# Cer 17:0;O/24:0

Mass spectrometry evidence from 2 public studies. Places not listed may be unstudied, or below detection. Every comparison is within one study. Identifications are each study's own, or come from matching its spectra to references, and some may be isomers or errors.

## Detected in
skeletal muscle (Danio rerio) | 1 study
aortic valve (Homo sapiens) | 1 study

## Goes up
tricuspid aortic valve tissue from female patients with fibro-calcific aortic valve disease; fibrotic vs mildly diseased section: 10-fold (n=6)
tricuspid aortic valve tissue from female patients with fibro-calcific aortic valve disease; calcific vs mildly diseased section: 16-fold (n=6)
tricuspid aortic valve tissue from male patients with fibro-calcific aortic valve disease; calcific vs mildly diseased section: 4-fold (n=8)
bicuspid aortic valve tissue from female patients with fibro-calcific aortic valve disease; calcific vs mildly diseased section: 9-fold (n=4)
bicuspid aortic valve tissue from male patients with fibro-calcific aortic valve disease; calcific vs mildly diseased section: 11-fold (n=4)